## Zinc finger protein 532 (Zfp532), Rattus norvegicus

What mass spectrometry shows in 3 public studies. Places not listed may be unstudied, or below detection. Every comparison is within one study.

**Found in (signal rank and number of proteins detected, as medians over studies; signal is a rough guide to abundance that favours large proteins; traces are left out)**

* heart primordium | no. 3300 of 7200 (1 study)
* primitive heart tube | no. 4500 of 7100 (1 study)

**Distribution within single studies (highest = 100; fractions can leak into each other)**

* fractions of INS-1E cells: nucleus 100, cytoplasm 10, whole 10, membranes 7

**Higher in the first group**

* 1 day of differentiation vs undifferentiated myoblasts, in membrane-enriched fraction of rat L6 myoblast cell line differentiated into myotubes: 1.5× (n=3)
* 3 days of differentiation vs undifferentiated myoblasts, in membrane-enriched fraction of rat L6 myoblast cell line differentiated into myotubes: 1.9× (n=3)
* 7-day myotubes vs undifferentiated myoblasts, in membrane-enriched fraction of rat L6 myoblast cell line differentiated into myotubes: 1.6× (n=3)

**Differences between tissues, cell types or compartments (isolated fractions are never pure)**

* nucleus vs total lysate, in Rattus norvegicus INS-1E cells: 9.9× higher (n=3)